== GLRX3 (Glutaredoxin 3), Canis lupus [F1PFB3] ==

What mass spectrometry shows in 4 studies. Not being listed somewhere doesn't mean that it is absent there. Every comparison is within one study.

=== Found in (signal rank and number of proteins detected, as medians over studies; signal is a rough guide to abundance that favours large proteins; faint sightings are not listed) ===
- SI-6 cells (Canis lupus familiaris with Influenza A virus)  no. 400 of 1300 (1 study)
- MDCK cells (Canis lupus familiaris with Influenza A virus)  no. 430 of 1300 (1 study)
- endothelial colony-forming cells  no. 1000 of 7200 (1 study)

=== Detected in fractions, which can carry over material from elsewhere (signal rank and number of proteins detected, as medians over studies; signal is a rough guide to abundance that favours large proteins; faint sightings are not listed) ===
- jejunum, mucus  no. 920 of 3500 (1 study)
- duodenum, mucus  no. 970 of 3300 (1 study)

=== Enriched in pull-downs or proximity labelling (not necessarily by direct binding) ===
- Pals1-APEX2-EGFP with H2O2 (0 min) vs no-peroxide control — streptavidin pull-downs of APEX2 proximity-labelled proteins from MDCK-II cells — 10x (n=3)